# Proteus mirabilis S-adenosylmethionine synthase (metK)

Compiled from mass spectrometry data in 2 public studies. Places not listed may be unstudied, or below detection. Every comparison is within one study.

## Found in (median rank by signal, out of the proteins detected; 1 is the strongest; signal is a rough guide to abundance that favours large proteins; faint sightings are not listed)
  biofilm (Proteus mirabilis with Escherichia coli): rank 160 of 5300 (1 study)
  biofilm (Proteus mirabilis with Escherichia coli with Enterococcus faecalis): rank 170 of 5700 (1 study)
  biofilm (Proteus mirabilis with Enterococcus faecalis): rank 160 of 5000 (1 study)
  cultured cells: rank 200 of 1700 (1 study)